**Tspan7 – Tetraspanin in Rattus norvegicus [B0BNE7]**

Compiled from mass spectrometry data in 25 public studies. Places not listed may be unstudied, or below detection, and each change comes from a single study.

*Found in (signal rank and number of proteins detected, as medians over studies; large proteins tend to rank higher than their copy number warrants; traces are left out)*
  glomerulus  rank 1000 of 6200 (1 study)
  INS-1E cells  rank 1400 of 10000 (1 study)
  cultured neuronal cells  rank 1100 of 6300 (1 study)
  hippocampus  rank 1200 of 4800 (7 studies, 770 to 2400)
  nucleus accumbens  rank 1500 of 5900 (2 studies)
  INS-1 cells  rank 1400 of 5000 (1 study)
  medial prefrontal cortex  rank 1600 of 4500 (1 study)
  cortical neurons  rank 1800 of 4700 (1 study)
  frontal cortex  rank 2100 of 5800 (2 studies, 1300 to 3000)
  oligodendrocyte precursor cells  rank 1700 of 3400 (1 study)
  kidney tubules  rank 2300 of 5900 (1 study)
  brain  rank 2300 of 5700 (2 studies, 1400 to 3200)
  neurointermediate lobe of pituitary  rank 3700 of 7400 (2 studies, 2300 to 5000)

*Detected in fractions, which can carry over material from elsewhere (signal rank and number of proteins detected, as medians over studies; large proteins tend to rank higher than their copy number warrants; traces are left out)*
  hippocampus, synaptoneurosomes  rank 320 of 3800 (1 study)
  brain, synaptic vesicles  rank 460 of 3200 (1 study)
  INS-1E cells, membranes  rank 1200 of 9300 (1 study)
  L6 myoblasts, membranes  rank 1200 of 6200 (1 study)
  liver, microsomes  rank 1200 of 5400 (1 study)

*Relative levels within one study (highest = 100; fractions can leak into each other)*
  fractions of INS-1E cells: membranes 100, whole 86, nucleus 17, cytoplasm 3

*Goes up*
  6 h after oleic acid vs before treatment, in lung tissue of rats: 1.8× (n=3)
  24 h after oleic acid vs before treatment, in lung tissue of rats: 1.6× (n=3)

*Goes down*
  1 day of differentiation vs undifferentiated myoblasts, in membrane-enriched fraction of rat L6 myoblast cell line differentiated into myotubes: 1.6× (n=3)
  3 days of differentiation vs undifferentiated myoblasts, in membrane-enriched fraction of rat L6 myoblast cell line differentiated into myotubes: 2× (n=3)
  7-day myotubes vs undifferentiated myoblasts, in membrane-enriched fraction of rat L6 myoblast cell line differentiated into myotubes: 1.5× (n=3)

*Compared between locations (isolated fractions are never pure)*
  cytoplasm vs total lysate, in Rattus norvegicus INS-1E cells: 40× lower (n=3)
  nucleus vs total lysate, in Rattus norvegicus INS-1E cells: 4.4× lower (n=3)
  tubules vs glomeruli, after ex vivo perifusion, in Rattus norvegicus: 4.2× lower (n=3)